## Plasma acylcarnitines in pancreatic ductal adenocarcinoma patients versus healthy adults

Acylcarnitines carry fatty acids into mitochondria for beta-oxidation, and their plasma levels reflect how the body uses fat as fuel. Plasma from patients with pancreatic ductal adenocarcinoma (PDAC), collected before surgery, was compared with plasma from healthy adults at routine health examinations. Acylcarnitines were measured by targeted LC-MS/MS.

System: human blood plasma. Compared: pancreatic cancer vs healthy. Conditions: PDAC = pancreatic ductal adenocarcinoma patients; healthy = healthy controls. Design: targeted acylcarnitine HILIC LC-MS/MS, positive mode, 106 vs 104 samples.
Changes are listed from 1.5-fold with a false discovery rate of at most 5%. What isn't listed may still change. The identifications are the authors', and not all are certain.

Of 12 compounds tested, none was higher and 2 lower in “PDAC” than in “healthy”.

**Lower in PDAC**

| name | fold change | consistent replicates |
| --- | --- | --- |
| CAR 10:0 | 2.5× | 98/106 |
| CAR 8:0 | 1.5× | 77/106 |

The medium-chain species decanoylcarnitine (CAR 10:0) and octanoylcarnitine (CAR 8:0) are lower in patients. Patients and controls were sampled in different settings, so differences in diet or fasting may contribute.